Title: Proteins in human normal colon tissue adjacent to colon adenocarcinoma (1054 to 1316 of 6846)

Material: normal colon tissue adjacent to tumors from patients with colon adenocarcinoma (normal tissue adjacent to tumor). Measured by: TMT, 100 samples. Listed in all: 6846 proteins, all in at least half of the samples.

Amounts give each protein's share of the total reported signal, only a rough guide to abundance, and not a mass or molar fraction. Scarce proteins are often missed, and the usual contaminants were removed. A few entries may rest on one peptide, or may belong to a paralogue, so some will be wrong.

• DNM2 (Dynamin-2) | 0.015%
• PIN1 (Peptidyl-prolyl cis-trans isomerase NIMA-interacting 1) | 0.015%
• ELAVL1 (ELAV-like protein 1) | 0.015%
• SEC31A (Protein transport protein Sec31A) | 0.015%
• FAM110D (Protein FAM110D) | 0.015%
• OTUB1 (Ubiquitin thioesterase OTUB1) | 0.015%
• DSC2 (Desmocollin-2) | 0.015%
• ABHD11 (sn-1-specific diacylglycerol lipase ABHD11) | 0.015%
• ACOT13 (Acyl-coenzyme A thioesterase 13) | 0.015%
• ITGAV (Integrin alpha-V) | 0.015%
• STT3B (Dolichyl-diphosphooligosaccharide--protein glycosyltransferase subunit STT3B) | 0.015%
• GBA1 (Lysosomal acid glucosylceramidase) | 0.015%
• DNAJA1 (DnaJ homolog subfamily A member 1) | 0.015%
• PSMD13 (26S proteasome non-ATPase regulatory subunit 13) | 0.015%
• DMD (Dystrophin) | 0.015%
• UFM1 (Ubiquitin-fold modifier 1) | 0.015%
• FDPS (Farnesyl pyrophosphate synthase) | 0.015%
• MYDGF (Myeloid-derived growth factor) | 0.015%
• ACTR1A (Alpha-centractin) | 0.015%
• SHMT2 (Serine hydroxymethyltransferase, mitochondrial) | 0.015%
• FHL2 (Four and a half LIM domains protein 2) | 0.015%
• TTR (Transthyretin) | 0.015%
• PREP (Prolyl endopeptidase) | 0.015%
• PAFAH1B2 (Platelet-activating factor acetylhydrolase IB subunit alpha2) | 0.015%
• RHOG (Rho-related GTP-binding protein RhoG) | 0.015%
• MISP (Mitotic interactor and substrate of PLK1) | 0.015%
• SEC61B (Protein transport protein Sec61 subunit beta) | 0.015%
• PDCD5 (Programmed cell death protein 5) | 0.015%
• TXNDC17 (Thioredoxin domain-containing protein 17) | 0.015%
• ACLY (ATP-citrate synthase) | 0.015%
• EIF3L (Eukaryotic translation initiation factor 3 subunit L) | 0.015%
• CHMP1B (Charged multivesicular body protein 1b) | 0.015%
• HEXA (Beta-hexosaminidase subunit alpha) | 0.015%
• EIF3G (Eukaryotic translation initiation factor 3 subunit G) | 0.015%
• SLIRP (SRA stem-loop-interacting RNA-binding protein, mitochondrial) | 0.015%
• NAPA (Alpha-soluble NSF attachment protein) | 0.015%
• HEXB (Beta-hexosaminidase subunit beta) | 0.015%
• DYNC1LI2 (Cytoplasmic dynein 1 light intermediate chain 2) | 0.015%
• AHSA1 (Activator of 90 kDa heat shock protein ATPase homolog 1) | 0.015%
• YARS1 (Tyrosine--tRNA ligase, cytoplasmic) | 0.015%
• ITPR1 (Inositol 1,4,5-trisphosphate-gated calcium channel ITPR1) | 0.015%
• MYOF (Myoferlin) | 0.015%
• STRAP (Serine-threonine kinase receptor-associated protein) | 0.015%
• EIF3F (Eukaryotic translation initiation factor 3 subunit F) | 0.015%
• ALDH7A1 (Alpha-aminoadipic semialdehyde dehydrogenase) | 0.015%
• SAP18 (Histone deacetylase complex subunit SAP18) | 0.015%
• FKBP4 (Peptidyl-prolyl cis-trans isomerase FKBP4) | 0.015%
• NEXN (Nexilin) | 0.015%
• RTN3 (Reticulon-3) | 0.014%
• DEK (Protein DEK) | 0.014%
• TMEM43 (Transmembrane protein 43) | 0.014%
• KIF5B (Kinesin-1 heavy chain) | 0.014%
• GTF2B (Transcription initiation factor IIB) | 0.014%
• PSMC5 (26S proteasome regulatory subunit 8) | 0.014%
• QARS1 (Glutamine--tRNA ligase) | 0.014%
• EIF3D (Eukaryotic translation initiation factor 3 subunit D) | 0.014%
• HSPB8 (Heat shock protein beta-8) | 0.014%
• FBN3 (Fibrillin-3) | 0.014%
• COA3 (Cytochrome c oxidase assembly factor 3 homolog, mitochondrial) | 0.014%
• DAG1 (Dystroglycan 1) | 0.014%
• HMGCL (Hydroxymethylglutaryl-CoA lyase, mitochondrial) | 0.014%
• GSS (Glutathione synthetase) | 0.014%
• IARS2 (Isoleucine--tRNA ligase, mitochondrial) | 0.014%
• ADD3 (Gamma-adducin) | 0.014%
• SAR1A (Small COPII coat GTPase SAR1A) | 0.014%
• S100P (Protein S100-P) | 0.014%
• ARPC5L (Actin-related protein 2/3 complex subunit 5-like protein) | 0.014%
• CMAS (N-acylneuraminate cytidylyltransferase) | 0.014%
• EIF3I (Eukaryotic translation initiation factor 3 subunit I) | 0.014%
• FLOT2 (Flotillin-2) | 0.014%
• HSPA12A (Heat shock 70 kDa protein 12A) | 0.014%
• TWF1 (Twinfilin-1) | 0.014%
• PSMC1 (26S proteasome regulatory subunit 4) | 0.014%
• EIF2S2 (Eukaryotic translation initiation factor 2 subunit 2) | 0.014%
• FIS1 (Mitochondrial fission 1 protein) | 0.014%
• DHX15 (ATP-dependent RNA helicase DHX15) | 0.014%
• GPNMB (Transmembrane glycoprotein NMB) | 0.014%
• FBLN2 (Fibulin-2) | 0.014%
• SYNGR2 (Synaptogyrin-2) | 0.014%
• PEA15 (Astrocytic phosphoprotein PEA-15) | 0.014%
• COQ7 (NADPH-dependent 3-demethoxyubiquinone 3-hydroxylase, mitochondrial) | 0.014%
• NDUFS5 (NADH dehydrogenase [ubiquinone] iron-sulfur protein 5) | 0.014%
• PSMB10 (Proteasome subunit beta type-10) | 0.014%
• GRB2 (Growth factor receptor-bound protein 2) | 0.014%
• UQCRH (Cytochrome b-c1 complex subunit 6, mitochondrial) | 0.014%
• PHPT1 (14 kDa phosphohistidine phosphatase) | 0.014%
• SEC61A1 (Protein transport protein Sec61 subunit alpha isoform 1) | 0.014%
• SNX12 (Sorting nexin-12) | 0.014%
• PPP1R12B (Protein phosphatase 1 regulatory subunit 12B) | 0.014%
• XPO1 (Exportin-1) | 0.014%
• G6PD (Glucose-6-phosphate 1-dehydrogenase) | 0.014%
• ELOC (Elongin-C) | 0.014%
• AP1G1 (AP-1 complex subunit gamma-1) | 0.014%
• EIF4A3 (Eukaryotic initiation factor 4A-III) | 0.014%
• AP2B1 (AP-2 complex subunit beta) | 0.014%
• EIF4B (Eukaryotic translation initiation factor 4B) | 0.014%
• S100A16 (Protein S100-A16) | 0.014%
• PGRMC2 (Membrane-associated progesterone receptor component 2) | 0.014%
• DCTN1 (Dynactin subunit 1) | 0.014%
• RPS27L (Ribosomal protein eS27-like) | 0.014%
• ADD1 (Alpha-adducin) | 0.014%
• MAOB (Amine oxidase [flavin-containing] B) | 0.014%
• BLVRA (Biliverdin reductase A) | 0.014%
• PSMC2 (26S proteasome regulatory subunit 7) | 0.014%
• RALGAPA1 (Ral GTPase-activating protein subunit alpha-1) | 0.014%
• CCAR2 (Cell cycle and apoptosis regulator protein 2) | 0.014%
• THOP1 (Thimet oligopeptidase) | 0.014%
• LTBP1 (Latent-transforming growth factor beta-binding protein 1) | 0.014%
• PSPC1 (Paraspeckle component 1) | 0.014%
• AIMP1 (Aminoacyl tRNA synthase complex-interacting multifunctional protein 1) | 0.014%
• PHGDH (D-3-phosphoglycerate dehydrogenase) | 0.014%
• CTSS (Cathepsin S) | 0.014%
• CKAP5 (Cytoskeleton-associated protein 5) | 0.013%
• PRKCA (Protein kinase C alpha type) | 0.013%
• PSMD2 (26S proteasome non-ATPase regulatory subunit 2) | 0.013%
• ASL (Argininosuccinate lyase) | 0.013%
• GSTM2 (Glutathione S-transferase Mu 2) | 0.013%
• PARP4 (Protein mono-ADP-ribosyltransferase PARP4) | 0.013%
• CRYL1 (Lambda-crystallin homolog) | 0.013%
• ATP6V1E1 (V-type proton ATPase subunit E 1) | 0.013%
• MPST (3-mercaptopyruvate sulfurtransferase) | 0.013%
• PSMB7 (Proteasome subunit beta type-7) | 0.013%
• RUVBL1 (RuvB-like 1) | 0.013%
• UBE2M (NEDD8-conjugating enzyme Ubc12) | 0.013%
• OCIAD2 (OCIA domain-containing protein 2) | 0.013%
• IFI30 (Gamma-interferon-inducible lysosomal thiol reductase) | 0.013%
• COPE (Coatomer subunit epsilon) | 0.013%
• ARHGAP10 (Rho GTPase-activating protein 10) | 0.013%
• DDB1 (DNA damage-binding protein 1) | 0.013%
• AKR1C3 (Aldo-keto reductase family 1 member C3) | 0.013%
• SNF8 (Vacuolar-sorting protein SNF8) | 0.013%
• SEC23A (Protein transport protein Sec23A) | 0.013%
• ALDOC (Fructose-bisphosphate aldolase C) | 0.013%
• PICALM (Phosphatidylinositol-binding clathrin assembly protein) | 0.013%
• NDUFS2 (NADH dehydrogenase [ubiquinone] iron-sulfur protein 2, mitochondrial) | 0.013%
• PSMD1 (26S proteasome non-ATPase regulatory subunit 1) | 0.013%
• THBS1 (Thrombospondin-1) | 0.013%
• RALA (Ras-related protein Ral-A) | 0.013%
• LYPLA2 (Acyl-protein thioesterase 2) | 0.013%
• TUBB2A (Tubulin beta-2A chain) | 0.013%
• CBX3 (Chromobox protein homolog 3) | 0.013%
• NAP1L4 (Nucleosome assembly protein 1-like 4) | 0.013%
• NDUFV2 (NADH dehydrogenase [ubiquinone] flavoprotein 2, mitochondrial) | 0.013%
• PLIN1 (Perilipin-1) | 0.013%
• MXRA7 (Matrix-remodeling-associated protein 7) | 0.013%
• RBM14 (RNA-binding protein 14) | 0.013%
• CPT2 (Carnitine O-palmitoyltransferase 2, mitochondrial) | 0.013%
• CSPG4 (Chondroitin sulfate proteoglycan 4) | 0.013%
• MGST1 (Microsomal glutathione S-transferase 1) | 0.013%
• PCCA (Propionyl-CoA carboxylase alpha chain, mitochondrial) | 0.013%
• EML1 (Echinoderm microtubule-associated protein-like 1) | 0.013%
• CPNE1 (Copine-1) | 0.013%
• SMC3 (Structural maintenance of chromosomes protein 3) | 0.013%
• SNRPE (Small nuclear ribonucleoprotein E) | 0.013%
• PTGFRN (Prostaglandin F2 receptor negative regulator) | 0.013%
• PRPF3 (U4/U6 small nuclear ribonucleoprotein Prp3) | 0.013%
• PGM2 (Phosphopentomutase) | 0.013%
• ENAH (Protein enabled homolog) | 0.013%
• PDK3 ([Pyruvate dehydrogenase (acetyl-transferring)] kinase isozyme 3, mitochondrial) | 0.013%
• PSMD5 (26S proteasome non-ATPase regulatory subunit 5) | 0.013%
• NEGR1 (Neuronal growth regulator 1) | 0.013%
• FAHD1 (Oxaloacetate tautomerase FAHD1, mitochondrial) | 0.013%
• PSMD12 (26S proteasome non-ATPase regulatory subunit 12) | 0.013%
• MYO9B (Unconventional myosin-IXb) | 0.013%
• CPT1A (Carnitine O-palmitoyltransferase 1, liver isoform) | 0.013%
• SYPL1 (Synaptophysin-like protein 1) | 0.013%
• PSMD4 (26S proteasome non-ATPase regulatory subunit 4) | 0.013%
• PAFAH1B1 (Platelet-activating factor acetylhydrolase IB subunit beta) | 0.013%
• HEBP1 (Heme-binding protein 1) | 0.013%
• PDAP1 (28 kDa heat- and acid-stable phosphoprotein) | 0.013%
• GBP1 (Guanylate-binding protein 1) | 0.013%
• EML2 (Echinoderm microtubule-associated protein-like 2) | 0.013%
• SF3B2 (Splicing factor 3B subunit 2) | 0.013%
• ARF5 (ADP-ribosylation factor 5) | 0.013%
• CAMK2D (Calcium/calmodulin-dependent protein kinase type II subunit delta) | 0.013%
• SACM1L (Phosphatidylinositol-3-phosphatase SAC1) | 0.013%
• PPP1R14A (Protein phosphatase 1 regulatory subunit 14A) | 0.013%
• MYO18A (Unconventional myosin-XVIIIa) | 0.013%
• IARS1 (Isoleucine--tRNA ligase, cytoplasmic) | 0.013%
• PPP1R7 (Protein phosphatase 1 regulatory subunit 7) | 0.013%
• CSE1L (Exportin-2) | 0.013%
• NOLC1 (Nucleolar and coiled-body phosphoprotein 1) | 0.013%
• MAPK3 (Mitogen-activated protein kinase 3) | 0.013%
• SAFB (Scaffold attachment factor B1) | 0.013%
• GORASP2 (Golgi reassembly-stacking protein 2) | 0.013%
• COL21A1 (Collagen alpha-1(XXI) chain) | 0.013%
• VARS1 (Valine--tRNA ligase) | 0.013%
• FAM120A (Constitutive coactivator of PPAR-gamma-like protein 1) | 0.013%
• AHNAK2 (Protein AHNAK2) | 0.012%
• POR (NADPH--cytochrome P450 reductase) | 0.012%
• ITGB4 (Integrin beta-4) | 0.012%
• STAT3 (Signal transducer and activator of transcription 3) | 0.012%
• SNRNP70 (U1 small nuclear ribonucleoprotein 70 kDa) | 0.012%
• U2AF2 (Splicing factor U2AF 65 kDa subunit) | 0.012%
• SPR (Sepiapterin reductase) | 0.012%
• EIF5 (Eukaryotic translation initiation factor 5) | 0.012%
• C4B (Complement C4-B) | 0.012%
• NDUFB1 (NADH dehydrogenase [ubiquinone] 1 beta subcomplex subunit 1) | 0.012%
• NDUFS7 (NADH dehydrogenase [ubiquinone] iron-sulfur protein 7, mitochondrial) | 0.012%
• DNPH1 (5-hydroxymethyl-dUMP N-hydrolase) | 0.012%
• RAC2 (Ras-related C3 botulinum toxin substrate 2) | 0.012%
• RDX (Radixin) | 0.012%
• PROS1 (Vitamin K-dependent protein S) | 0.012%
• NISCH (Nischarin) | 0.012%
• MECP2 (Methyl-CpG-binding protein 2) | 0.012%
• IST1 (IST1 homolog) | 0.012%
• SF3B3 (Splicing factor 3B subunit 3) | 0.012%
• ALAD (Delta-aminolevulinic acid dehydratase) | 0.012%
• PTGR1 (Prostaglandin reductase 1) | 0.012%
• EIF2S3 (Eukaryotic translation initiation factor 2 subunit 3) | 0.012%
• PSMD6 (26S proteasome non-ATPase regulatory subunit 6) | 0.012%
• NOP58 (Nucleolar protein 58) | 0.012%
• SH3GLB1 (Endophilin-B1) | 0.012%
• CST3 (Cystatin-C) | 0.012%
• CHCHD2 (Coiled-coil-helix-coiled-coil-helix domain-containing protein 2) | 0.012%
• TBCB (Tubulin-folding cofactor B) | 0.012%
• CSRP2 (Cysteine and glycine-rich protein 2) | 0.012%
• OCIAD1 (OCIA domain-containing protein 1) | 0.012%
• EPS15L1 (Epidermal growth factor receptor substrate 15-like 1) | 0.012%
• DAZAP1 (DAZ-associated protein 1) | 0.012%
• GET3 (ATPase GET3) | 0.012%
• EHD4 (EH domain-containing protein 4) | 0.012%
• NDUFC2 (NADH dehydrogenase [ubiquinone] 1 subunit C2) | 0.012%
• DNM1L (Dynamin-1-like protein) | 0.012%
• EWSR1 (RNA-binding protein EWS) | 0.012%
• CAP2 (Adenylyl cyclase-associated protein 2) | 0.012%
• ACAA1 (3-ketoacyl-CoA thiolase, peroxisomal) | 0.012%
• HEBP2 (Heme-binding protein 2) | 0.012%
• LETM1 (Mitochondrial proton/calcium exchanger protein) | 0.012%
• PRRC1 (Protein PRRC1) | 0.012%
• PSMD3 (26S proteasome non-ATPase regulatory subunit 3) | 0.012%
• RPS27 (Small ribosomal subunit protein eS27) | 0.012%
• SEC13 (Protein SEC13 homolog) | 0.012%
• ESYT2 (Extended synaptotagmin-2) | 0.012%
• DNAJC8 (DnaJ homolog subfamily C member 8) | 0.012%
• MAT2A (S-adenosylmethionine synthase isoform type-2) | 0.012%
• NDRG2 (Protein NDRG2) | 0.012%
• ITGA6 (Integrin alpha-6) | 0.012%
• NCKAP1 (Nck-associated protein 1) | 0.012%
• AIMP2 (Aminoacyl tRNA synthase complex-interacting multifunctional protein 2) | 0.012%
• PCYOX1 (Prenylcysteine oxidase 1) | 0.012%
• HNRNPUL1 (Heterogeneous nuclear ribonucleoprotein U-like protein 1) | 0.012%
• SRSF4 (Serine/arginine-rich splicing factor 4) | 0.012%
• APOC3 (Apolipoprotein C-III) | 0.012%
• TPD52 (Tumor protein D52) | 0.012%
• ECI1 (Enoyl-CoA delta isomerase 1, mitochondrial) | 0.012%
• FTH1 (Ferritin heavy chain) | 0.012%
• ERAP1 (Endoplasmic reticulum aminopeptidase 1) | 0.012%
• CLEC3B (Tetranectin) | 0.012%
• EIF3E (Eukaryotic translation initiation factor 3 subunit E) | 0.012%
• EIF3H (Eukaryotic translation initiation factor 3 subunit H) | 0.012%
• RCC2 (Protein RCC2) | 0.012%
• HNRNPH2 (Heterogeneous nuclear ribonucleoprotein H2) | 0.012%
• RAP1GDS1 (Rap1 GTPase-GDP dissociation stimulator 1) | 0.012%
• NUDT21 (Cleavage and polyadenylation specificity factor subunit 5) | 0.012%
• RUVBL2 (RuvB-like 2) | 0.012%
• IGLV1-47 (Immunoglobulin lambda variable 1-47) | 0.012%
• SCFD1 (Sec1 family domain-containing protein 1) | 0.012%
• SWAP70 (Switch-associated protein 70) | 0.012%
• GREM1 (Gremlin-1) | 0.012%
• ERLIN2 (Erlin-2) | 0.012%
• ANK1 (Ankyrin-1) | 0.012%
• SF3A2 (Splicing factor 3A subunit 2) | 0.012%